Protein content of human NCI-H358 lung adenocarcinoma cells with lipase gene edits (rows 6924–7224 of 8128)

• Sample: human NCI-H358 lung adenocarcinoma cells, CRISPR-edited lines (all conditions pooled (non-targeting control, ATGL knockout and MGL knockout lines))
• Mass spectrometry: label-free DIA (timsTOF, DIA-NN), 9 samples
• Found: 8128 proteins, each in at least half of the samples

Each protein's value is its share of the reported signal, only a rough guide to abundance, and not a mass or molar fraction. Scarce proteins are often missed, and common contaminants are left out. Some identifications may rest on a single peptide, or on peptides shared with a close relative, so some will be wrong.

NAA16 (N-alpha-acetyltransferase 16, NatA auxiliary subunit) [Q6N069]: 7.8 ppm; KAT2A (Histone acetyltransferase KAT2A) [Q92830]: 7.8 ppm; CCNL1 (Cyclin-L1) [Q9UK58]: 7.8 ppm; MOCOS (Molybdenum cofactor sulfurase) [Q96EN8]: 7.8 ppm; PTDSS2 (Phosphatidylserine synthase 2) [Q9BVG9]: 7.8 ppm; INO80B (INO80 complex subunit B) [Q9C086]: 7.8 ppm; TUBAL3 (Tubulin alpha chain-like 3) [A6NHL2]: 7.8 ppm; FERRY3 (Ferry endosomal RAB5 effector complex subunit 3) [Q9NQ89]: 7.8 ppm; DPH6 (Diphthine--ammonia ligase) [Q7L8W6]: 7.8 ppm; DTX2 (Probable E3 ubiquitin-protein ligase DTX2) [Q86UW9]: 7.8 ppm; IFT122 (Intraflagellar transport protein 122 homolog) [Q9HBG6]: 7.8 ppm; RFXAP (Regulatory factor X-associated protein) [O00287]: 7.8 ppm; USP20 (Ubiquitin carboxyl-terminal hydrolase 20) [Q9Y2K6]: 7.7 ppm; MAPDA (N6-Methyl-AMP deaminase) [Q6DHV7]: 7.7 ppm; ARHGAP21 (Rho GTPase-activating protein 21) [Q5T5U3]: 7.7 ppm; MAST2 (Microtubule-associated serine/threonine-protein kinase 2) [Q6P0Q8]: 7.7 ppm; ULK3 (Serine/threonine-protein kinase ULK3) [Q6PHR2]: 7.7 ppm; MBD6 (Methyl-CpG-binding domain protein 6) [Q96DN6]: 7.7 ppm; FOXC1 (Forkhead box protein C1) [Q12948]: 7.7 ppm; C1orf174 (UPF0688 protein C1orf174) [Q8IYL3]: 7.7 ppm; WDTC1 (WD and tetratricopeptide repeats protein 1) [Q8N5D0]: 7.7 ppm; MARVELD2 (MARVEL domain-containing protein 2) [Q8N4S9]: 7.7 ppm; SENP1 (Sentrin-specific protease 1) [Q9P0U3]: 7.7 ppm; AKAP11 (A-kinase anchor protein 11) [Q9UKA4]: 7.7 ppm; ACTMAP (Actin maturation protease) [Q5BKX5]: 7.7 ppm; ZMYND11 (Zinc finger MYND domain-containing protein 11) [Q15326]: 7.7 ppm.
SP1 (Transcription factor Sp1) [P08047]: 7.7 ppm; NCK2 (Cytoplasmic protein NCK2) [O43639]: 7.7 ppm; NHSL1 (NHS-like protein 1) [Q5SYE7]: 7.7 ppm; NADSYN1 (Glutamine-dependent NAD(+) synthetase) [Q6IA69]: 7.7 ppm; SLC25A20 (Mitochondrial carnitine/acylcarnitine carrier protein) [O43772]: 7.6 ppm; ELK1 (ETS domain-containing protein Elk-1) [P19419]: 7.6 ppm; TGFB2 (Transforming growth factor beta-2 proprotein) [P61812]: 7.6 ppm; GRAMD4 (GRAM domain-containing protein 4) [Q6IC98]: 7.6 ppm; SYNJ1 (Synaptojanin-1) [O43426]: 7.6 ppm; POLE2 (DNA polymerase epsilon subunit 2) [P56282]: 7.6 ppm; NAV1 (Neuron navigator 1) [Q8NEY1]: 7.6 ppm; DCAF5 (DDB1- and CUL4-associated factor 5) [Q96JK2]: 7.6 ppm; TTL (Tubulin--tyrosine ligase) [Q8NG68]: 7.6 ppm; DNMT3B (DNA (cytosine-5)-methyltransferase 3B) [Q9UBC3]: 7.6 ppm; GMEB1 (Glucocorticoid modulatory element-binding protein 1) [Q9Y692]: 7.6 ppm; MON1A (Vacuolar fusion protein MON1 homolog A) [Q86VX9]: 7.6 ppm; JAKMIP3 (Janus kinase and microtubule-interacting protein 3) [Q5VZ66]: 7.6 ppm; ETFDH (Electron transfer flavoprotein-ubiquinone oxidoreductase, mitochondrial) [Q16134]: 7.6 ppm; ZNF669 (Zinc finger protein 669) [Q96BR6]: 7.6 ppm; CABIN1 (Calcineurin-binding protein cabin-1) [Q9Y6J0]: 7.6 ppm; ABCB6 (ATP-binding cassette sub-family B member 6) [Q9NP58]: 7.6 ppm; ERCC6 (Chimeric ERCC6-PGBD3 protein) [P0DP91]: 7.6 ppm; CNTNAP3 (Contactin-associated protein-like 3) [Q9BZ76]: 7.6 ppm; TIMP2 (Metalloproteinase inhibitor 2) [P16035]: 7.6 ppm; ZCCHC10 (Zinc finger CCHC domain-containing protein 10) [Q8TBK6]: 7.6 ppm; GRAMD2B (GRAM domain-containing protein 2B) [Q96HH9]: 7.6 ppm.
CP (Ceruloplasmin) [P00450]: 7.5 ppm; ARMCX5 (Armadillo repeat-containing X-linked protein 5) [Q6P1M9]: 7.5 ppm; MRPL32 (Large ribosomal subunit protein bL32m) [Q9BYC8]: 7.5 ppm; DNAJC16 (DnaJ homolog subfamily C member 16) [Q9Y2G8]: 7.5 ppm; C2orf76 (UPF0538 protein C2orf76) [Q3KRA6]: 7.5 ppm; GSTM2 (Glutathione S-transferase Mu 2) [P28161]: 7.5 ppm; SEC11C (Signal peptidase complex catalytic subunit SEC11C) [Q9BY50]: 7.5 ppm; FSAF1 (40S small subunit processome assembly factor 1) [Q8NDD1]: 7.5 ppm; SCOC (Short coiled-coil protein) [Q9UIL1]: 7.5 ppm; NDEL1 (Nuclear distribution protein nudE-like 1) [Q9GZM8]: 7.5 ppm; TNRC6B (Trinucleotide repeat-containing gene 6B protein) [Q9UPQ9]: 7.5 ppm; ZNG1A (Zinc-regulated GTPase metalloprotein activator 1A) [Q9BRT8]: 7.5 ppm, detected in 8 of 9; ITPRIPL2 (Inositol 1,4,5-trisphosphate receptor-interacting protein-like 2) [Q3MIP1]: 7.5 ppm; WDCP (WD repeat and coiled-coil-containing protein) [Q9H6R7]: 7.5 ppm; NEK1 (Serine/threonine-protein kinase Nek1) [Q96PY6]: 7.5 ppm; CASP10 (Caspase-10) [Q92851]: 7.5 ppm; ENTR1 (Endosome-associated-trafficking regulator 1) [Q96C92]: 7.5 ppm; MCUB (Calcium uniporter regulatory subunit MCUb, mitochondrial) [Q9NWR8]: 7.5 ppm; ZBTB40 (Zinc finger and BTB domain-containing protein 40) [Q9NUA8]: 7.4 ppm; TCEAL1 (Transcription elongation factor A protein-like 1) [Q15170]: 7.4 ppm; TMC6 (Transmembrane channel-like protein 6) [Q7Z403]: 7.4 ppm; PEX12 (Peroxisome assembly protein 12) [O00623]: 7.4 ppm; CCDC174 (Coiled-coil domain-containing protein 174) [Q6PII3]: 7.4 ppm; RLF (Zinc finger protein Rlf) [Q13129]: 7.4 ppm; BTD (Biotinidase) [P43251]: 7.4 ppm; MADD (MAP kinase-activating death domain protein) [Q8WXG6]: 7.4 ppm.
HLCS (Biotin--protein ligase) [P50747]: 7.4 ppm; STEAP1 (STEAP1 protein) [Q9UHE8]: 7.4 ppm; NEK3 (Serine/threonine-protein kinase Nek3) [P51956]: 7.4 ppm; ZNF581 (Zinc finger protein 581) [Q9P0T4]: 7.4 ppm; MUTYH (Adenine DNA glycosylase) [Q9UIF7]: 7.4 ppm; DUSP4 (Dual specificity protein phosphatase 4) [Q13115]: 7.4 ppm; PREPL (Prolyl endopeptidase-like) [Q4J6C6]: 7.4 ppm; SNAPC3 (snRNA-activating protein complex subunit 3) [Q92966]: 7.4 ppm; ANKRD13D (Ankyrin repeat domain-containing protein 13D) [Q6ZTN6]: 7.4 ppm; GPC6 (Glypican-6) [Q9Y625]: 7.4 ppm; C9orf72 (Guanine nucleotide exchange factor C9orf72) [Q96LT7]: 7.4 ppm; FCHSD1 (F-BAR and double SH3 domains protein 1) [Q86WN1]: 7.4 ppm; PGS1 (CDP-diacylglycerol--glycerol-3-phosphate 3-phosphatidyltransferase, mitochondrial) [Q32NB8]: 7.4 ppm; FYN (Tyrosine-protein kinase Fyn) [P06241]: 7.3 ppm; TMEM131L (Transmembrane protein 131-like) [A2VDJ0]: 7.3 ppm; CEP350 (Centrosome-associated protein 350) [Q5VT06]: 7.3 ppm; ZNF724 (Zinc finger protein 724) [A8MTY0]: 7.3 ppm; TAF1D (TATA box-binding protein-associated factor RNA polymerase I subunit D) [Q9H5J8]: 7.3 ppm; ALPK1 (Alpha-protein kinase 1) [Q96QP1]: 7.3 ppm; TEFM (Transcription elongation factor, mitochondrial) [Q96QE5]: 7.3 ppm; PSD3 (PH and SEC7 domain-containing protein 3) [Q9NYI0]: 7.3 ppm; RMDN2 (Regulator of microtubule dynamics protein 2) [Q96LZ7]: 7.3 ppm; FAM193A (Protein FAM193A) [P78312]: 7.3 ppm; HYAL2 (Hyaluronidase-2) [Q12891]: 7.3 ppm; TINAGL1 (Tubulointerstitial nephritis antigen-like) [Q9GZM7]: 7.3 ppm; CASTOR2 (Cytosolic arginine sensor for mTORC1 subunit 2) [A6NHX0]: 7.3 ppm.
TMEM154 (Transmembrane protein 154) [Q6P9G4]: 7.3 ppm; ADAT3 (Probable inactive tRNA-specific adenosine deaminase-like protein 3) [Q96EY9]: 7.3 ppm; MBD1 (Methyl-CpG-binding domain protein 1) [Q9UIS9]: 7.3 ppm; EPHB3 (Ephrin type-B receptor 3) [P54753]: 7.3 ppm; HIGD2A (HIG1 domain family member 2A, mitochondrial) [Q9BW72]: 7.3 ppm; CRLS1 (Cardiolipin synthase (CMP-forming)) [Q9UJA2]: 7.3 ppm; ZNF532 (Zinc finger protein 532) [Q9HCE3]: 7.3 ppm; MPDZ (Multiple PDZ domain protein) [O75970]: 7.3 ppm; FAM169A (Soluble lamin-associated protein of 75 kDa) [Q9Y6X4]: 7.3 ppm; ZNF800 (Zinc finger protein 800) [Q2TB10]: 7.3 ppm; TEAD3 (Transcriptional enhancer factor TEF-5) [Q99594]: 7.2 ppm; SPRY4 (Protein sprouty homolog 4) [Q9C004]: 7.2 ppm; FTL (Ferritin light chain) [P02792]: 7.2 ppm; LZTR1 (Leucine-zipper-like transcriptional regulator 1) [Q8N653]: 7.2 ppm; RUSC2 (AP-4 complex accessory subunit RUSC2) [Q8N2Y8]: 7.2 ppm; ESCO2 (N-acetyltransferase ESCO2) [Q56NI9]: 7.2 ppm; VPS41 (Vacuolar protein sorting-associated protein 41 homolog) [P49754]: 7.2 ppm; ARHGEF6 (Rho guanine nucleotide exchange factor 6) [Q15052]: 7.2 ppm; RBL1 (Retinoblastoma-like protein 1) [P28749]: 7.2 ppm; PLA2G12A (Group XIIA secretory phospholipase A2) [Q9BZM1]: 7.2 ppm; UPRT (Uracil phosphoribosyltransferase homolog) [Q96BW1]: 7.2 ppm; SMYD4 (Protein-lysine N-methyltransferase SMYD4) [Q8IYR2]: 7.2 ppm; GALNT4 (Polypeptide N-acetylgalactosaminyltransferase 4) [Q8N4A0]: 7.2 ppm; NACA2 (Nascent polypeptide-associated complex subunit alpha-2) [Q9H009]: 7.2 ppm; UBE3B (Ubiquitin-protein ligase E3B) [Q7Z3V4]: 7.2 ppm; ACD (Adrenocortical dysplasia protein homolog) [Q96AP0]: 7.2 ppm.
MCRS1 (Microspherule protein 1) [Q96EZ8]: 7.2 ppm; DNAJC5 (DnaJ homolog subfamily C member 5) [Q9H3Z4]: 7.2 ppm; AGAP1 (Arf-GAP with GTPase, ANK repeat and PH domain-containing protein 1) [Q9UPQ3]: 7.2 ppm; GAS2L1 (GAS2-like protein 1) [Q99501]: 7.2 ppm; PDK2 ([Pyruvate dehydrogenase (acetyl-transferring)] kinase isozyme 2, mitochondrial) [Q15119]: 7.2 ppm, detected in 8 of 9; DONSON (Protein downstream neighbor of Son) [Q9NYP3]: 7.2 ppm; IGFBP4 (Insulin-like growth factor-binding protein 4) [P22692]: 7.2 ppm; KLHL12 (Kelch-like protein 12) [Q53G59]: 7.2 ppm; DIPK1A (Divergent protein kinase domain 1A) [Q5T7M9]: 7.2 ppm; DMPK (Myotonin-protein kinase) [Q09013]: 7.1 ppm; CBLL1 (E3 ubiquitin-protein ligase Hakai) [Q75N03]: 7.1 ppm; KRTCAP3 (Keratinocyte-associated protein 3) [Q53RY4]: 7.1 ppm; FCGRT (IgG receptor FcRn large subunit p51) [P55899]: 7.1 ppm; ALKBH3 (Alpha-ketoglutarate-dependent dioxygenase alkB homolog 3) [Q96Q83]: 7.1 ppm; SFR1 (Swi5-dependent recombination DNA repair protein 1 homolog) [Q86XK3]: 7.1 ppm; ZFAND3 (AN1-type zinc finger protein 3) [Q9H8U3]: 7.1 ppm; DEPDC1 (DEP domain-containing protein 1A) [Q5TB30]: 7.1 ppm; GPBP1L1 (Vasculin-like protein 1) [Q9HC44]: 7.1 ppm; RNF41 (E3 ubiquitin-protein ligase NRDP1) [Q9H4P4]: 7.1 ppm; IFITM3 (Interferon-induced transmembrane protein 3) [Q01628]: 7.1 ppm; CENPK (Centromere protein K) [Q9BS16]: 7.1 ppm; AP5M1 (AP-5 complex subunit mu-1) [Q9H0R1]: 7.1 ppm; ZNF629 (Zinc finger protein 629) [Q9UEG4]: 7.1 ppm; CYBC1 (Cytochrome b-245 chaperone 1) [Q9BQA9]: 7.1 ppm; GUCY1B1 (Guanylate cyclase soluble subunit beta-1) [Q02153]: 7.1 ppm; EXTL3 (Exostosin-like 3) [O43909]: 7.1 ppm.
RNPC3 (RNA-binding region-containing protein 3) [Q96LT9]: 7.1 ppm; KLHL8 (Kelch-like protein 8) [Q9P2G9]: 7.1 ppm; SERPINI1 (Neuroserpin) [Q99574]: 7.1 ppm; RHBDF2 (Inactive rhomboid protein 2) [Q6PJF5]: 7.1 ppm; GLB1L2 (Beta-galactosidase-1-like protein 2) [Q8IW92]: 7.1 ppm; MED7 (Mediator of RNA polymerase II transcription subunit 7) [O43513]: 7 ppm; PICK1 (PRKCA-binding protein) [Q9NRD5]: 7 ppm; B3GLCT (Beta-1,3-glucosyltransferase) [Q6Y288]: 7 ppm; ZC3H7A (Zinc finger CCCH domain-containing protein 7A) [Q8IWR0]: 7 ppm; BRWD1 (Bromodomain and WD repeat-containing protein 1) [Q9NSI6]: 7 ppm; C1GALT1C1 (C1GALT1-specific chaperone 1) [Q96EU7]: 7 ppm; DNM3 (Dynamin-3) [Q9UQ16]: 7 ppm; XYLT2 (Xylosyltransferase 2) [Q9H1B5]: 7 ppm; RNF141 (RING finger protein 141) [Q8WVD5]: 7 ppm; STEAP2 (Metalloreductase STEAP2) [Q8NFT2]: 7 ppm; SIDT2 (SID1 transmembrane family member 2) [Q8NBJ9]: 7 ppm; SFXN4 (Sideroflexin-4) [Q6P4A7]: 7 ppm; TFPT (TCF3 fusion partner) [P0C1Z6]: 7 ppm; PITPNM3 (Membrane-associated phosphatidylinositol transfer protein 3) [Q9BZ71]: 7 ppm; TMEM135 (Transmembrane protein 135) [Q86UB9]: 7 ppm; SLC9A8 (Sodium/hydrogen exchanger 8) [Q9Y2E8]: 7 ppm; LRRC58 (Leucine-rich repeat-containing protein 58) [Q96CX6]: 7 ppm; TBC1D7 (TBC1 domain family member 7) [Q9P0N9]: 7 ppm; STK11 (Serine/threonine-protein kinase STK11) [Q15831]: 7 ppm; SNAP47 (Synaptosomal-associated protein 47) [Q5SQN1]: 7 ppm; FAM111B (Serine protease FAM111B) [Q6SJ93]: 7 ppm.
TTC39C (Tetratricopeptide repeat protein 39C) [Q8N584]: 7 ppm; ZNF672 (Zinc finger protein 672) [Q499Z4]: 7 ppm; GNPTAB (N-acetylglucosamine-1-phosphotransferase subunits alpha/beta) [Q3T906]: 7 ppm; LMTK2 (Serine/threonine-protein kinase LMTK2) [Q8IWU2]: 7 ppm; CYBA (Cytochrome b-245 light chain) [P13498]: 7 ppm; STAMBPL1 (AMSH-like protease) [Q96FJ0]: 6.9 ppm; NSMCE3 (Non-structural maintenance of chromosomes element 3 homolog) [Q96MG7]: 6.9 ppm; KCTD18 (BTB/POZ domain-containing protein KCTD18) [Q6PI47]: 6.9 ppm; TAGLN3 (Transgelin-3) [Q9UI15]: 6.9 ppm; PACC1 (Proton-activated chloride channel) [Q9H813]: 6.9 ppm; DOCK11 (Dedicator of cytokinesis protein 11) [Q5JSL3]: 6.9 ppm; OSBPL1A (Oxysterol-binding protein-related protein 1) [Q9BXW6]: 6.9 ppm; PBX3 (Pre-B-cell leukemia transcription factor 3) [P40426]: 6.9 ppm; VPS13B (Intermembrane lipid transfer protein VPS13B) [Q7Z7G8]: 6.9 ppm; CDIN1 (CDAN1-interacting nuclease 1) [Q9Y2V0]: 6.9 ppm; KCTD8 (BTB/POZ domain-containing protein KCTD8) [Q6ZWB6]: 6.9 ppm; AMN1 (Protein AMN1 homolog) [Q8IY45]: 6.9 ppm; ANAPC10 (Anaphase-promoting complex subunit 10) [Q9UM13]: 6.9 ppm; FAAP100 (Fanconi anemia core complex-associated protein 100) [Q0VG06]: 6.9 ppm; EFHD1 (EF-hand domain-containing protein D1) [Q9BUP0]: 6.9 ppm; FRAS1 (Extracellular matrix organizing protein FRAS1) [Q86XX4]: 6.9 ppm; PLTP (Phospholipid transfer protein) [P55058]: 6.9 ppm; HELB (DNA helicase B) [Q8NG08]: 6.9 ppm; ZCCHC2 (Zinc finger CCHC domain-containing protein 2) [Q9C0B9]: 6.9 ppm; NR2C1 (Nuclear receptor subfamily 2 group C member 1) [P13056]: 6.8 ppm; ANGEL1 (Protein angel homolog 1) [Q9UNK9]: 6.8 ppm.
AP5Z1 (AP-5 complex subunit zeta-1) [O43299]: 6.8 ppm; MZT2B/MZT2A (Mitotic-spindle organizing protein 2B) [Q6NZ67]: 6.8 ppm; RNF170 (E3 ubiquitin-protein ligase RNF170) [Q96K19]: 6.8 ppm; TIGD2 (Tigger transposable element-derived protein 2) [Q4W5G0]: 6.8 ppm; AHCYL2 (Adenosylhomocysteinase 3) [Q96HN2]: 6.8 ppm; CHSY1 (Chondroitin sulfate synthase 1) [Q86X52]: 6.8 ppm; BHLHE40 (Class E basic helix-loop-helix protein 40) [O14503]: 6.8 ppm; ICE2 (Little elongation complex subunit 2) [Q659A1]: 6.8 ppm; ZBTB21 (Zinc finger and BTB domain-containing protein 21) [Q9ULJ3]: 6.8 ppm; ZC3H12C (Probable ribonuclease ZC3H12C) [Q9C0D7]: 6.8 ppm; BRIP1 (Fanconi anemia group J protein) [Q9BX63]: 6.8 ppm; UBALD1 (UBA-like domain-containing protein 1) [Q8TB05]: 6.8 ppm, detected in 8 of 9; KANSL2 (KAT8 regulatory NSL complex subunit 2) [Q9H9L4]: 6.8 ppm; PRR14 (Proline-rich protein 14) [Q9BWN1]: 6.8 ppm; OSMR (Oncostatin-M-specific receptor subunit beta) [Q99650]: 6.8 ppm; PWWP2A (PWWP domain-containing protein 2A) [Q96N64]: 6.8 ppm, detected in 8 of 9; TAB3 (TGF-beta-activated kinase 1 and MAP3K7-binding protein 3) [Q8N5C8]: 6.8 ppm; NADK (NAD kinase) [O95544]: 6.8 ppm; EXT2 (Exostosin-2) [Q93063]: 6.8 ppm; MARCHF7 (E3 ubiquitin-protein ligase MARCHF7) [Q9H992]: 6.8 ppm; PRKCZ (Protein kinase C zeta type) [Q05513]: 6.8 ppm; CMTM4 (CKLF-like MARVEL transmembrane domain-containing protein 4) [Q8IZR5]: 6.8 ppm; JADE1 (Protein Jade-1) [Q6IE81]: 6.7 ppm; ADIPOR1 (Adiponectin receptor protein 1) [Q96A54]: 6.7 ppm; POF1B (Protein POF1B) [Q8WVV4]: 6.7 ppm; FBXO17 (F-box only protein 17) [Q96EF6]: 6.7 ppm.
TASP1 (Threonine aspartase 1) [Q9H6P5]: 6.7 ppm; ERCC8 (DNA excision repair protein ERCC-8) [Q13216]: 6.7 ppm; VAMP4 (Vesicle-associated membrane protein 4) [O75379]: 6.7 ppm; MIF4GD (MIF4G domain-containing protein) [A9UHW6]: 6.7 ppm; HENMT1 (Small RNA 2'-O-methyltransferase) [Q5T8I9]: 6.7 ppm, detected in 8 of 9; TMEM222 (Transmembrane protein 222) [Q9H0R3]: 6.7 ppm; RMI1 (RecQ-mediated genome instability protein 1) [Q9H9A7]: 6.7 ppm; DDX11L8/DDX12P (Putative ATP-dependent DNA helicase DDX11-like protein 8) [A8MPP1]: 6.7 ppm; PPP1R13B (Apoptosis-stimulating of p53 protein 1) [Q96KQ4]: 6.7 ppm; RAB11FIP5 (Rab11 family-interacting protein 5) [Q9BXF6]: 6.7 ppm; OFD1 (Centriole and centriolar satellite protein OFD1) [O75665]: 6.7 ppm; IGSF9 (Protein turtle homolog A) [Q9P2J2]: 6.7 ppm; RAB19 (Ras-related protein Rab-19) [A4D1S5]: 6.7 ppm; TNFAIP8 (Tumor necrosis factor alpha-induced protein 8) [O95379]: 6.7 ppm; EFNB3 (Ephrin-B3) [Q15768]: 6.6 ppm; ZNF646 (Zinc finger protein 646) [O15015]: 6.6 ppm; PPP2R3A (Serine/threonine-protein phosphatase 2A regulatory subunit B'' subunit alpha) [Q06190]: 6.6 ppm; HERPUD2 (Homocysteine-responsive endoplasmic reticulum-resident ubiquitin-like domain member 2 protein) [Q9BSE4]: 6.6 ppm; ZNF92 (Zinc finger protein 92) [Q03936]: 6.6 ppm; SLC30A5 (Proton-coupled zinc antiporter SLC30A5) [Q8TAD4]: 6.6 ppm; KCNQ5 (Potassium voltage-gated channel subfamily KQT member 5) [Q9NR82]: 6.6 ppm; SEMA3B (Semaphorin-3B) [Q13214]: 6.6 ppm, detected in 7 of 9; FAM3A (Protein FAM3A) [P98173]: 6.6 ppm; MAPK8IP3 (C-Jun-amino-terminal kinase-interacting protein 3) [Q9UPT6]: 6.6 ppm; ZNF395 (Zinc finger protein 395) [Q9H8N7]: 6.6 ppm; TEF (Thyrotroph embryonic factor) [Q10587]: 6.6 ppm.
SATB1 (DNA-binding protein SATB1) [Q01826]: 6.6 ppm; VAV3 (Guanine nucleotide exchange factor VAV3) [Q9UKW4]: 6.6 ppm; ADGRG6 (Adhesion G-protein coupled receptor G6) [Q86SQ4]: 6.6 ppm; UBE2F (NEDD8-conjugating enzyme UBE2F) [Q969M7]: 6.6 ppm; TRIM21 (E3 ubiquitin-protein ligase TRIM21) [P19474]: 6.6 ppm; HOPX (Homeodomain-only protein) [Q9BPY8]: 6.6 ppm; MIGA2 (Mitoguardin 2) [Q7L4E1]: 6.6 ppm; KALRN (Kalirin) [O60229]: 6.6 ppm; COQ5 (2-methoxy-6-polyprenyl-1,4-benzoquinol methylase, mitochondrial) [Q5HYK3]: 6.5 ppm; GOSR2 (Golgi SNAP receptor complex member 2) [O14653]: 6.5 ppm; COX18 (Cytochrome c oxidase assembly protein COX18, mitochondrial) [Q8N8Q8]: 6.5 ppm; ATF7 (Cyclic AMP-dependent transcription factor ATF-7) [P17544]: 6.5 ppm; DHDDS (Dehydrodolichyl diphosphate synthase complex subunit DHDDS) [Q86SQ9]: 6.5 ppm; PHF12 (PHD finger protein 12) [Q96QT6]: 6.5 ppm; LIMK1 (LIM domain kinase 1) [P53667]: 6.5 ppm; TUBB1 (Tubulin beta-1 chain) [Q9H4B7]: 6.5 ppm; RAP1GAP (Rap1 GTPase-activating protein 1) [P47736]: 6.5 ppm; USP33 (Ubiquitin carboxyl-terminal hydrolase 33) [Q8TEY7]: 6.5 ppm; MIB1 (E3 ubiquitin-protein ligase MIB1) [Q86YT6]: 6.5 ppm; ARAP2 (Arf-GAP with Rho-GAP domain, ANK repeat and PH domain-containing protein 2) [Q8WZ64]: 6.5 ppm; NAA80 (N-alpha-acetyltransferase 80) [Q93015]: 6.5 ppm; TRAPPC10 (Trafficking protein particle complex subunit 10) [P48553]: 6.5 ppm; COL3A1 (Collagen alpha-1(III) chain) [P02461]: 6.5 ppm; AKIRIN2 (Akirin-2) [Q53H80]: 6.5 ppm; ZNF444 (Zinc finger protein 444) [Q8N0Y2]: 6.5 ppm; FRS2 (Fibroblast growth factor receptor substrate 2) [Q8WU20]: 6.5 ppm.
DIP2A (Disco-interacting protein 2 homolog A) [Q14689]: 6.5 ppm; TBC1D22B (TBC1 domain family member 22B) [Q9NU19]: 6.5 ppm; GNB4 (Guanine nucleotide-binding protein subunit beta-4) [Q9HAV0]: 6.4 ppm; PPTC7 (Protein phosphatase PTC7 homolog) [Q8NI37]: 6.4 ppm; CENPM (Centromere protein M) [Q9NSP4]: 6.4 ppm; SIX1 (Homeobox protein SIX1) [Q15475]: 6.4 ppm; ACTR3B (Actin-related protein 3B) [Q9P1U1]: 6.4 ppm; PIK3CA (Phosphatidylinositol 4,5-bisphosphate 3-kinase catalytic subunit alpha isoform) [P42336]: 6.4 ppm; GNG2 (Guanine nucleotide-binding protein G(I)/G(S)/G(O) subunit gamma-2) [P59768]: 6.4 ppm; STX1A (Syntaxin-1A) [Q16623]: 6.4 ppm; COX11 (Cytochrome c oxidase assembly protein COX11, mitochondrial) [Q9Y6N1]: 6.4 ppm; MAP3K1 (Mitogen-activated protein kinase kinase kinase 1) [Q13233]: 6.4 ppm; ZNF384 (Zinc finger protein 384) [Q8TF68]: 6.4 ppm; ZNF574 (Zinc finger protein 574) [Q6ZN55]: 6.4 ppm; ZNF106 (Zinc finger protein 106) [Q9H2Y7]: 6.4 ppm.